**PF3D7_0708000, Cytoskeleton associated protein, putative in Plasmodium falciparum**

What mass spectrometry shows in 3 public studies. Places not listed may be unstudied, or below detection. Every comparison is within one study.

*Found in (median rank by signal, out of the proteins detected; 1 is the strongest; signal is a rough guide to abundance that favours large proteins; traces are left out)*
  cultured cells | rank 550 of 4100 (1 study)
  stage V gametocytes | rank 1200 of 2300 (1 study)
  asexual blood stage (Plasmodium falciparum with Homo sapiens) | rank 2400 of 5900 (1 study)

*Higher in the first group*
  Plasmodium falciparum gametocytes in cultured human red blood cells | GD1 knockout vs wild type, day 5 | 1.7x (n=5)

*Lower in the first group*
  Plasmodium falciparum parasites in cultured human red blood cells, whole cell lysate | GID2 knockout vs wild type | 1.8x (n=5)